**Escherichia coli UPF0225 protein YchJ (ychJ)**

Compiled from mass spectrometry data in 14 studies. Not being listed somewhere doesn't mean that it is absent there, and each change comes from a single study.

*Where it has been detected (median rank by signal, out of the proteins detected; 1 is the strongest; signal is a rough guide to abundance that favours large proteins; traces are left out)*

  cultured cells (Escherichia coli with Escherichia phage hildybeyeler) — no. 1300 of 2400 (1 study)
  cultured cells — no. 1300 of 2200 (9 studies, middle half 1200 to 1600)
  biofilm — no. 1700 of 2500 (1 study)
  cultured cells (Escherichia coli with Escherichia virus T7) — no. 1800 of 2700 (1 study)

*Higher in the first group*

  early stationary phase vs exponential phase, in Escherichia coli K-12 DH5α cells grown in M9LB medium: 1.3-fold (n=3)
  nitroxoline-resistant mutant M10 vs wild type, in Escherichia coli ATCC 25922 grown to early stationary phase in Mueller-Hinton broth: 1.6-fold (n=4)